cysB, Cysteine synthase A in Rhizobium favelukesii

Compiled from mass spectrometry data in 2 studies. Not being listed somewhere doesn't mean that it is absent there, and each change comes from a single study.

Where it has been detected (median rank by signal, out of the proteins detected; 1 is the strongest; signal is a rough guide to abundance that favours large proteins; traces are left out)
cultured cells	rank 470 of 3300 (1 study)

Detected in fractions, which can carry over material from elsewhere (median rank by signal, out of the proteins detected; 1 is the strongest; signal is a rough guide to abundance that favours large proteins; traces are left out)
cultured cells, cytosol	rank 160 of 1800 (1 study)
cultured cells, membranes	rank 450 of 2800 (1 study)